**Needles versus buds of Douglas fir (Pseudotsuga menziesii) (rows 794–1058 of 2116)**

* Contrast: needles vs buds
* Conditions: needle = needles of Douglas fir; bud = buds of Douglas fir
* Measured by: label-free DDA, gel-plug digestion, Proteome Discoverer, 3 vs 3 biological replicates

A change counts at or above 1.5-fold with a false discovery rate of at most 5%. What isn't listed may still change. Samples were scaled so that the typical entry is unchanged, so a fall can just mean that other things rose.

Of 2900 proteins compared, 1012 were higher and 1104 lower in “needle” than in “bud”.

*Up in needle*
* PSME_00032976-RA, putative quinone-oxidoreductase homolog, chloroplastic [13x, 3/3 agree]
* PSME_00040173-RA, bifunctional epoxide hydrolase 2-like [13x, 3/3 agree]
* PSME_00055415-RA, red chlorophyll catabolite reductase [13x, 3/3 agree]
* PSME_00021857-RA, photosystem I P700 apoprotein A1 (chloroplast) [12x, 3/3 agree]
* PSME_00047374-RA, Putative arsenical pump-driving ATPase [12x, 3/3 agree]
* PSME_00000267-RA, xylose isomerase [12x, 3/3 agree]
* PSME_00011204-RA, alcohol dehydrogenase 1-like [12x, 3/3 agree]
* PSME_00048425-RA, peptidyl-prolyl cis-trans isomerase CYP28, chloroplastic isoform X1 [12x, 3/3 agree]
* PSME_00046409-RA, thioredoxin-like 2, chloroplastic [12x, 3/3 agree]
* PSME_00015054-RA, ATP-dependent zinc metalloprotease FTSH, chloroplastic [12x, 3/3 agree]
* PSME_00007930-RA, zinc metalloprotease, putative [12x, 3/3 agree]
* PSME_00055723-RA, 50S ribosomal protein L31, chloroplastic [12x, 3/3 agree]
* PSME_00035873-RA, linoleate 13S-lipoxygenase 3-1, chloroplastic-like [12x, 3/3 agree]
* PSME_00002845-RA, protein SRG1 [12x, 3/3 agree]
* PSME_00038701-RA, farnesyl pyrophosphate synthase 1-like [12x, 3/3 agree]
* PSME_00052472-RA, scopoletin glucosyltransferase [12x, 3/3 agree]
* PSME_00007384-RA, dihydroflavonol-4-reductase-like [12x, 3/3 agree]
* PSME_00053340-RA, alpha,alpha-trehalose-phosphate synthase [12x, 3/3 agree]
* PSME_00030114-RA, peroxidase 12-like [12x, 3/3 agree]
* PSME_00046314-RA, 50S ribosomal protein L18, chloroplast precursor, putative [12x, 3/3 agree]
* PSME_00000878-RA, Uncharacterized protein isoform 2 [11x, 3/3 agree]
* PSME_00011716-RA, phenylalanine ammonia-lyase [11x, 3/3 agree]
* PSME_00016027-RA, peroxidase 12 [11x, 3/3 agree]
* PSME_00047761-RA, Momilactone A synthase [11x, 3/3 agree]
* PSME_00018788-RA, protochlorophyllide reductase [11x, 3/3 agree]
* PSME_00008602-RA, elongation factor TuB, chloroplastic [11x, 3/3 agree]
* PSME_00044806-RA, thioredoxin X, chloroplastic [11x, 3/3 agree]
* PSME_00032877-RA, probable aldo-keto reductase 1 isoform X2 [11x, 3/3 agree]
* PSME_00000013-RA, G-type lectin S-receptor-like serine/threonine-protein kinase At1g34300 [11x, 2/2 agree]
* PSME_00040861-RA, superoxide dismutase [11x, 3/3 agree]
* PSME_00056454-RA, chlorophyll a-b binding protein of LHCII type 1-like [11x, 3/3 agree]
* PSME_00034559-RA, ribosomal protein S8 (chloroplast) [11x, 3/3 agree]
* PSME_00048508-RA, peroxidase 12 [11x, 3/3 agree]
* PSME_00007084-RA, probable glucan 1,3-beta-glucosidase A-like [11x, 3/3 agree]
* PSME_00028698-RA, psbP domain-containing protein 6, chloroplastic [11x, 3/3 agree]
* PSME_00026856-RA, prostaglandin E synthase 2 [11x, 3/3 agree]
* PSME_00007931-RA, LOW QUALITY PROTEIN: presequence protease 1, chloroplastic/mitochondrial-like, partial [10x, 3/3 agree]
* PSME_00052810-RA, germin-like protein 8-14 [10x, 3/3 agree]
* PSME_00000862-RA, glutathione S-transferase L3-like isoform X1 [10x, 3/3 agree]
* PSME_00042893-RA, isoflavone reductase-like protein [10x, 3/3 agree]
* PSME_00011579-RA, 50S ribosomal protein L5, chloroplastic [9.8x, 3/3 agree]
* PSME_00014507-RA, ATP-dependent zinc metalloprotease FTSH 2, chloroplastic [9.8x, 3/3 agree]
* PSME_00008674-RA, 50S ribosomal protein L27, chloroplastic [9.8x, 3/3 agree]
* PSME_00017765-RA, 1,4-dihydroxy-2-naphthoyl-CoA synthase, peroxisomal isoform X1 [9.8x, 3/3 agree]
* PSME_00002674-RA, short-chain dehydrogenase reductase 2a-like [9.7x, 3/3 agree]
* PSME_00026199-RA, aldehyde dehydrogenase family 2 member B7, mitochondrial-like [9.7x, 3/3 agree]
* PSME_00032578-RA, cinnamoyl-CoA reductase 1-like [9.6x, 3/3 agree]
* PSME_00031808-RA, Uncharacterized protein isoform 1 [9.6x, 3/3 agree]
* PSME_00052358-RA, germin-like protein subfamily 1 member 1 [9.6x, 3/3 agree]
* PSME_00031944-RA, not_annotated [9.5x, 3/3 agree]
* PSME_00014085-RA, ribosomal protein S11 (chloroplast) [9.5x, 3/3 agree]
* PSME_00036597-RA, ATP-dependent Clp protease ATP-binding subunit clpA homolog CD4B, chloroplastic [9.4x, 3/3 agree]
* PSME_00005196-RA, catalase isozyme 1-like [9.4x, 3/3 agree]
* PSME_00019162-RA, probable L-ascorbate peroxidase 6, chloroplastic isoform X1 [9.3x, 3/3 agree]
* PSME_00026147-RA, 4-coumarate--CoA ligase-like 7 [9.3x, 3/3 agree]
* PSME_00029374-RA, subtilisin-like protease SBT5.3 [9.3x, 3/3 agree]
* PSME_00031495-RA, isoflavone reductase-like protein [9.2x, 3/3 agree]
* PSME_00055291-RA, UDP-glycosyltransferase 74E1 [9.2x, 3/3 agree]
* PSME_00021596-RA, U1 small nuclear ribonucleoprotein A-like isoform X1 [9.2x, 3/3 agree]
* PSME_00036730-RA, glutamate dehydrogenase 1 [9.2x, 3/3 agree]
* PSME_00004027-RA, 30S ribosomal protein S1, chloroplastic-like isoform X3 [9.2x, 3/3 agree]
* PSME_00048830-RA, 30S ribosomal protein S13, chloroplastic-like [9.1x, 3/3 agree]
* PSME_00041841-RA, (R,S)-reticuline 7-O-methyltransferase-like [9.1x, 3/3 agree]
* PSME_00038053-RA, magnesium-chelatase subunit ChlH, chloroplastic-like [9.1x, 3/3 agree]
* PSME_00024203-RA, ubiquitin-like modifier-activating enzyme atg7 [9.1x, 3/3 agree]
* PSME_00014323-RA, alpha-dioxygenase 1-like [9x, 3/3 agree]
* PSME_00017647-RA, cysteine synthase, chloroplastic/chromoplastic-like isoform X1 [8.9x, 3/3 agree]
* PSME_00026233-RA, 1,4-dihydroxy-2-naphthoyl-CoA thioesterase 1-like [8.9x, 3/3 agree]
* PSME_00003233-RA, pheophytinase, chloroplastic [8.9x, 3/3 agree]
* PSME_00006131-RA, V(D)J recombination-activating protein 2 isoform 3 [8.9x, 3/3 agree]
* PSME_00007932-RA, presequence protease 1, chloroplastic/mitochondrial [8.9x, 3/3 agree]
* PSME_00053443-RA, 2-Cys peroxiredoxin BAS1, chloroplastic [8.8x, 3/3 agree]
* PSME_00046263-RA, probable E3 ubiquitin-protein ligase ARI2 [8.7x, 3/3 agree]
* PSME_00019361-RA, oleosin 1 [8.7x, 3/3 agree]
* PSME_00035744-RA, Fe superoxide dismutase 2 isoform 2, partial [8.6x, 3/3 agree]
* PSME_00023244-RA, short-chain dehydrogenase reductase 2a-like [8.6x, 3/3 agree]
* PSME_00011482-RA, alpha-amylase-like [8.6x, 3/3 agree]
* PSME_00009938-RA, catalase isozyme 1-like [8.5x, 3/3 agree]
* PSME_00038868-RA, beta-ureidopropionase [8.5x, 3/3 agree]
* PSME_00002451-RA, RNA polymerase II degradation factor 1-like isoform X3 [8.3x, 3/3 agree]
* PSME_00007495-RA, bifunctional epoxide hydrolase 2 [8.3x, 3/3 agree]
* PSME_00036140-RA, pheophorbide a oxygenase, chloroplastic [8.2x, 3/3 agree]
* PSME_00023459-RA, serine carboxypeptidase-like [8.2x, 3/3 agree]
* PSME_00053391-RA, Nitroreductase family protein isoform 1 [8.1x, 3/3 agree]
* PSME_00005953-RA, serine hydroxymethyltransferase, mitochondrial [8.1x, 3/3 agree]
* PSME_00041350-RA, glyoxylate/succinic semialdehyde reductase 2, chloroplastic [8x, 3/3 agree]
* PSME_00006851-RA, probable linoleate 9S-lipoxygenase 5 isoform X1 [7.9x, 3/3 agree]
* PSME_00019978-RA, glutathione S-transferase U17-like [7.9x, 3/3 agree]
* PSME_00006683-RA, caffeic acid 3-O-methyltransferase [7.9x, 3/3 agree]
* PSME_00017116-RA, lipase-like PAD4 [7.9x, 3/3 agree]
* PSME_00002336-RA, L-ascorbate peroxidase 2 [7.8x, 3/3 agree]
* PSME_00048112-RA, thylakoid lumenal 15 kDa protein 1, chloroplastic [7.7x, 3/3 agree]
* PSME_00014881-RA, plasma membrane-associated cation-binding protein 1 [7.7x, 3/3 agree]
* PSME_00006238-RA, glucose-1-phosphate adenylyltransferase large subunit 1 [7.5x, 3/3 agree]
* PSME_00044855-RA, GDSL esterase/lipase At1g09390 [7.5x, 3/3 agree]
* PSME_00020353-RA, 30S ribosomal protein S9, chloroplastic-like [7.5x, 3/3 agree]
* PSME_00021291-RA, phosphoenolpyruvate carboxylase 4-like [7.5x, 3/3 agree]
* PSME_00034797-RA, glycine cleavage system H protein, mitochondrial-like [7.3x, 3/3 agree]
* PSME_00031945-RA, NAD(P)-binding rossmann-fold protein [7.3x, 3/3 agree]
* PSME_00009881-RA, glucose-6-phosphate 1-dehydrogenase, cytoplasmic isoform [7.3x, 3/3 agree]
* PSME_00038848-RA, granule-bound starch synthase 2, chloroplastic/amyloplastic [7.3x, 3/3 agree]
* PSME_00019500-RA, aspartic proteinase A1-like [7.3x, 3/3 agree]
* PSME_00035961-RA, serine/arginine-rich splicing factor RS41 isoform X2 [7.2x, 3/3 agree]
* PSME_00048485-RA, peroxiredoxin-2F, mitochondrial isoform X1 [7.2x, 3/3 agree]
* PSME_00009806-RA, zeaxanthin epoxidase, chloroplastic-like [7.2x, 3/3 agree]
* PSME_00049467-RA, non-specific phospholipase C1 [7.1x, 3/3 agree]
* PSME_00056544-RA, dirigent protein 22-like [7.1x, 3/3 agree]
* PSME_00032181-RA, superoxide dismutase [7.1x, 3/3 agree]
* PSME_00016967-RA, NADH dehydrogenase [7.1x, 3/3 agree]
* PSME_00032758-RA, glutathione reductase, chloroplastic [7x, 3/3 agree]
* PSME_00041799-RA, LOW QUALITY PROTEIN: glutamate decarboxylase [7x, 3/3 agree]
* PSME_00000529-RA, putative transcription elongation factor SPT5 homolog 1 [7x, 3/3 agree]
* PSME_00018818-RA, 7-deoxyloganetin glucosyltransferase [7x, 2/2 agree]
* PSME_00051045-RA, aspartate aminotransferase, chloroplastic isoform X1 [6.9x, 3/3 agree]
* PSME_00014107-RA, chaperone protein ClpB3, chloroplastic [6.9x, 3/3 agree]
* PSME_00032975-RA, putative quinone-oxidoreductase homolog, chloroplastic [6.9x, 3/3 agree]
* PSME_00055339-RA, probable glutathione S-transferase [6.9x, 3/3 agree]
* PSME_00041041-RA, clavaminate synthase-like protein At3g21360 [6.9x, 3/3 agree]
* PSME_00003773-RA, malate synthase, glyoxysomal [6.9x, 3/3 agree]
* PSME_00023908-RA, stem-specific protein TSJT1-like [6.9x, 3/3 agree]
* PSME_00028776-RA [6.8x, 3/3 agree]
* PSME_00021312-RA, serine carboxypeptidase 1 [6.7x, 3/3 agree]
* PSME_00029973-RA, scopoletin glucosyltransferase [6.7x, 3/3 agree]
* PSME_00052359-RA, germin-like protein subfamily 1 member 1 [6.7x, 3/3 agree]
* PSME_00026888-RA, bifunctional monothiol glutaredoxin-S16, chloroplastic [6.7x, 3/3 agree]
* PSME_00025314-RA, 3-ketoacyl-CoA thiolase 2, peroxisomal [6.6x, 3/3 agree]
* PSME_00018097-RA, ankyrin repeat domain-containing protein 2 [6.6x, 3/3 agree]
* PSME_00010900-RA, beta-galactosidase 9 [6.5x, 3/3 agree]
* PSME_00036218-RA, RNA polymerase II-associated protein 3 isoform X2 [6.5x, 3/3 agree]

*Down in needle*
* PSME_00010871-RA, 2,3-bisphosphoglycerate-independent phosphoglycerate mutase, putative [4.9x, 3/3 agree]
* PSME_00001475-RA, T-complex protein 1 subunit zeta [4.9x, 3/3 agree]
* PSME_00038014-RA, protein couch potato-like [4.9x, 2/2 agree]
* PSME_00035569-RA, peroxisomal membrane protein PEX14-like isoform X3 [4.9x, 3/3 agree]
* PSME_00005856-RA, 60S ribosomal protein L8 [4.9x, 3/3 agree]
* PSME_00041121-RA, bifunctional aspartokinase/homoserine dehydrogenase 1, chloroplastic-like [4.8x, 3/3 agree]
* PSME_00044973-RA, 60S ribosomal protein L6 [4.8x, 3/3 agree]
* PSME_00004073-RA, Trypsin family protein [4.8x, 3/3 agree]
* PSME_00001524-RA, serine/threonine-protein phosphatase 6 regulatory subunit 3 isoform X3 [4.7x, 3/3 agree]
* PSME_00022612-RA, dolichyl-diphosphooligosaccharide--protein glycosyltransferase subunit 1A [4.7x, 3/3 agree]
* PSME_00019330-RA, reticulon-like protein B1 [4.7x, 3/3 agree]
* PSME_00000392-RA, copper transport protein ATX1-like [4.7x, 3/3 agree]
* PSME_00039787-RA, not_annotated [4.7x, 2/2 agree]
* PSME_00006287-RA, deoxyhypusine synthase, putative [4.7x, 3/3 agree]
* PSME_00042951-RA, eukaryotic translation initiation factor 5A-2-like [4.7x, 3/3 agree]
* PSME_00007380-RA, probable adenylate kinase 1, chloroplastic [4.7x, 3/3 agree]
* PSME_00003232-RA, isoflavone reductase-like protein [4.7x, 3/3 agree]
* PSME_00007502-RA, mannose-1-phosphate guanyltransferase alpha isoform X1 [4.7x, 2/2 agree]
* PSME_00002291-RA, 60S ribosomal protein L27a-3 [4.7x, 3/3 agree]
* PSME_00032798-RA, small nuclear ribonucleoprotein Sm D3-like [4.7x, 3/3 agree]
* PSME_00012180-RA, U-box domain-containing protein 72-like [4.6x, 3/3 agree]
* PSME_00019645-RA, BSD domain-containing protein, putative isoform 1 [4.6x, 3/3 agree]
* PSME_00047503-RA, 2-methylene-furan-3-one reductase-like [4.6x, 3/3 agree]
* PSME_00048085-RA, acetylglutamate kinase, chloroplastic isoform X3 [4.6x, 3/3 agree]
* PSME_00000169-RA, villin-3 [4.6x, 3/3 agree]
* PSME_00036875-RA, AP-1 complex subunit gamma-2 [4.6x, 2/2 agree]
* PSME_00033129-RA, phosphoinositide phospholipase C 2 [4.6x, 3/3 agree]
* PSME_00003097-RA, Mitogen-activated protein kinase kinase 6 [4.6x, 2/2 agree]
* PSME_00032965-RA, protease Do-like 7 isoform X2 [4.6x, 3/3 agree]
* PSME_00021528-RA, cytochrome b5 [4.6x, 3/3 agree]
* PSME_00029503-RA, tRNA (cytosine(34)-C(5))-methyltransferase [4.6x, 3/3 agree]
* PSME_00047906-RA, ferredoxin--NADP reductase, putative [4.6x, 3/3 agree]
* PSME_00046202-RA, histone H2A variant [4.5x, 3/3 agree]
* PSME_00038346-RA, leukotriene A-4 hydrolase homolog [4.5x, 3/3 agree]
* PSME_00002720-RA, 40S ribosomal protein S14 [4.5x, 3/3 agree]
* PSME_00034311-RA, glucan endo-1,3-beta-glucosidase 11-like isoform X1 [4.5x, 2/2 agree]
* PSME_00006277-RA, LOW QUALITY PROTEIN: acidic leucine-rich nuclear phosphoprotein 32-related protein-like [4.5x, 3/3 agree]
* PSME_00017058-RA, Uncharacterized protein isoform 2 [4.5x, 3/3 agree]
* PSME_00020958-RA, actin-7-like [4.5x, 3/3 agree]
* PSME_00046440-RA, RNA polymerase II transcriptional coactivator KIWI [4.5x, 3/3 agree]
* PSME_00037181-RA, programmed cell death protein 4 [4.4x, 3/3 agree]
* PSME_00034627-RA, probable methyltransferase PMT18 isoform X2 [4.4x, 3/3 agree]
* PSME_00004957-RA, protein disulfide isomerase-like 1-5 [4.4x, 3/3 agree]
* PSME_00002158-RA, DNA replication licensing factor MCM4 [4.4x, 3/3 agree]
* PSME_00019388-RA, nascent polypeptide-associated complex subunit alpha-like protein 1 [4.4x, 2/2 agree]
* PSME_00006668-RA, nuclear pore complex protein NUP155 [4.4x, 3/3 agree]
* PSME_00007776-RA, protein disulfide isomerase-like protein [4.4x, 3/3 agree]
* PSME_00041404-RA, shikimate O-hydroxycinnamoyltransferase-like [4.4x, 3/3 agree]
* PSME_00046429-RA, zeamatin-like [4.4x, 3/3 agree]
* PSME_00021893-RA, not_annotated [4.4x, 3/3 agree]
* PSME_00047298-RA, aldose 1-epimerase-like [4.4x, 3/3 agree]
* PSME_00031210-RA, protein EARLY RESPONSIVE TO DEHYDRATION 15-like [4.4x, 3/3 agree]
* PSME_00049291-RA, profilin-1 [4.4x, 3/3 agree]
* PSME_00023538-RA [4.3x, 3/3 agree]
* PSME_00019428-RA, probable nucleolar protein 5-2 [4.2x, 2/2 agree]
* PSME_00016393-RA, ribosome maturation protein SBDS [4.2x, 3/3 agree]
* PSME_00016282-RA, FAM10 family protein At4g22670 [4.2x, 3/3 agree]
* PSME_00048649-RA, heterogeneous nuclear ribonucleoprotein 1 [4.2x, 2/2 agree]
* PSME_00033842-RA, eukaryotic translation initiation factor 3 subunit J-like [4.2x, 3/3 agree]
* PSME_00016773-RA, transcription initiation factor IIB [4.2x, 3/3 agree]
* PSME_00002578-RA, protein transport protein Sec24-like At3g07100 [4.2x, 3/3 agree]
* PSME_00043872-RA, LOW QUALITY PROTEIN: phospholipase A1-IIdelta [4.2x, 2/2 agree]
* PSME_00002215-RA, clathrin light chain 2 [4.2x, 2/2 agree]
* PSME_00007870-RA, THO complex subunit 4D [4.1x, 3/3 agree]
* PSME_00014907-RA, casein kinase I isoform delta-like [4.1x, 2/2 agree]
* PSME_00009289-RA, protochlorophyllide reductase [4.1x, 3/3 agree]
* PSME_00046196-RA, ADP,ATP carrier protein 2, chloroplastic [4.1x, 3/3 agree]
* PSME_00004113-RA, 4-hydroxy-tetrahydrodipicolinate reductase 2, chloroplastic [4.1x, 3/3 agree]
* PSME_00005312-RA, proteinaceous RNase P 1, chloroplastic/mitochondrial-like [4.1x, 3/3 agree]
* PSME_00048624-RA, transmembrane emp24 domain-containing protein p24beta3 [4.1x, 3/3 agree]
* PSME_00014443-RA, polyadenylate-binding protein RBP47B' isoform X1 [4.1x, 3/3 agree]
* PSME_00019846-RA, endoribonuclease Dicer homolog 2a-like isoform X5 [4.1x, 2/2 agree]
* PSME_00022879-RA, myosin heavy chain, skeletal muscle [4.1x, 3/3 agree]
* PSME_00011074-RA, pleckstrin homology domain-containing family A member 8-like [4x, 3/3 agree]
* PSME_00049394-RA, ROP interactive partner 5 isoform 2 [4x, 3/3 agree]
* PSME_00000400-RA, 60S ribosomal protein L21-1 [4x, 3/3 agree]
* PSME_00029838-RA, DEAD-box ATP-dependent RNA helicase 8 [4x, 3/3 agree]
* PSME_00001415-RA, argininosuccinate lyase, chloroplastic [4x, 2/2 agree]
* PSME_00031628-RA, 60S ribosomal protein L6-like [4x, 3/3 agree]
* PSME_00004895-RA, phosphomethylpyrimidine synthase, chloroplastic isoform X1 [4x, 3/3 agree]
* PSME_00018977-RA, putative methionine--tRNA ligase [4x, 3/3 agree]
* PSME_00015352-RA, proteasome subunit alpha [4x, 3/3 agree]
* PSME_00003185-RA, WPP domain-interacting protein 2 [4x, 2/2 agree]
* PSME_00025127-RA, spermidine synthase 1 [4x, 3/3 agree]
* PSME_00009697-RA, RNA-binding protein 8A [4x, 3/3 agree]
* PSME_00020262-RA, histone H3.2 [4x, 3/3 agree]
* PSME_00037123-RA, dihydrolipoyllysine-residue acetyltransferase component 5 of pyruvate dehydrogenase complex, chloroplastic [3.9x, 3/3 agree]
* PSME_00008229-RA, chaperone protein dnaJ 15-like isoform X2 [3.9x, 3/3 agree]
* PSME_00016794-RA, T-complex protein 1 subunit alpha [3.9x, 3/3 agree]
* PSME_00053522-RA, 60S ribosomal protein L35-like [3.9x, 2/2 agree]
* PSME_00026541-RA, reticulon-like protein B2 [3.9x, 3/3 agree]
* PSME_00039273-RA, glutathione S-transferase F10-like [3.9x, 3/3 agree]
* PSME_00013307-RA, translation initiation factor IF-2, chloroplastic-like [3.9x, 3/3 agree]
* PSME_00000788-RA [3.9x, 3/3 agree]
* PSME_00055208-RA, not_annotated [3.9x, 3/3 agree]
* PSME_00007809-RA, double-stranded RNA-binding protein 8-like [3.9x, 3/3 agree]
* PSME_00026772-RA [3.9x, 2/2 agree]
* PSME_00015000-RA, villin-3 [3.9x, 2/2 agree]
* PSME_00008309-RA, fk506 binding protein, putative [3.9x, 3/3 agree]
* PSME_00004400-RA, expansin-like A1 [3.9x, 3/3 agree]
* PSME_00002484-RA, pyrophosphate-dependent phosphofructokinase alpha subunit family protein [3.9x, 3/3 agree]
* PSME_00049527-RA, eukaryotic initiation factor 4A-14 [3.8x, 3/3 agree]
* PSME_00036723-RA, peroxidase 57-like [3.8x, 3/3 agree]
* PSME_00037997-RA, Multiprotein bridging factor 1B [3.8x, 3/3 agree]
* PSME_00037712-RA, Tetratricopeptide repeat protein 1 [3.8x, 3/3 agree]
* PSME_00035333-RA, NADH--cytochrome b5 reductase 1-like [3.8x, 3/3 agree]
* PSME_00004074-RA, omega-hydroxypalmitate O-feruloyl transferase [3.8x, 3/3 agree]
* PSME_00009912-RA, leucoanthocyanidin dioxygenase [3.8x, 3/3 agree]
* PSME_00000833-RA, villin-4 [3.8x, 2/2 agree]
* PSME_00003206-RA, pre-mRNA-processing factor 39 [3.8x, 3/3 agree]
* PSME_00015638-RA, vacuolar protein sorting-associated protein 4B-like [3.7x, 3/3 agree]
* PSME_00014395-RA, ATPase 10, plasma membrane-type [3.7x, 3/3 agree]
* PSME_00013478-RA, SEC12-like protein 2 [3.7x, 3/3 agree]
* PSME_00013135-RA, U1 small nuclear ribonucleoprotein A-like [3.7x, 3/3 agree]
* PSME_00015394-RA, glyceraldehyde-3-phosphate dehydrogenase GAPCP2, chloroplastic [3.7x, 3/3 agree]
* PSME_00027717-RA, eukaryotic translation initiation factor 3 subunit H [3.7x, 3/3 agree]
* PSME_00004931-RA, SGS domain-containing protein isoform 1 [3.7x, 3/3 agree]
* PSME_00037484-RA, KH domain-containing protein At4g18375-like [3.7x, 2/2 agree]
* PSME_00047697-RA, ubiquitin-conjugating enzyme E2 27 isoform X1 [3.7x, 3/3 agree]
* PSME_00000653-RA, catalytic, putative [3.7x, 3/3 agree]
* PSME_00019924-RA, DAO-domain-containing protein [3.7x, 2/2 agree]
* PSME_00001055-RA, 70 kDa peptidyl-prolyl isomerase-like isoform X1 [3.7x, 3/3 agree]
* PSME_00033902-RA, short-chain dehydrogenase reductase 2a [3.7x, 3/3 agree]
* PSME_00028000-RA, thioredoxin H-type-like [3.7x, 3/3 agree]
* PSME_00051846-RA, eukaryotic peptide chain release factor subunit 1-3 [3.6x, 3/3 agree]
* PSME_00005638-RA, aspartic proteinase nepenthesin-1-like [3.6x, 2/2 agree]
* PSME_00009589-RA, acyl-CoA-binding domain-containing protein 4-like isoform X2 [3.6x, 3/3 agree]
* PSME_00022292-RA, pyruvate decarboxylase 1-like [3.6x, 3/3 agree]
* PSME_00004056-RA, polypyrimidine tract-binding protein homolog 3 isoform X1 [3.6x, 3/3 agree]

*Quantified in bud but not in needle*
* PSME_00030822-RA, peptide-N4-(N-acetyl-beta-glucosaminyl)asparagine amidase A-like isoform X2 [3/3 replicates]
* PSME_00018807-RA, lipoxygenase isoform X1 [3/3 replicates]
* PSME_00004165-RA, eukaryotic translation initiation factor 4G-like [3/3 replicates]
* PSME_00025231-RA, actin [3/3 replicates]
* PSME_00018260-RA, remodeling and spacing factor 1 isoform X1 [3/3 replicates]
* PSME_00039228-RA, probable receptor protein kinase TMK1 [3/3 replicates]
* PSME_00049260-RA, low-temperature-induced 65 kDa protein-like [3/3 replicates]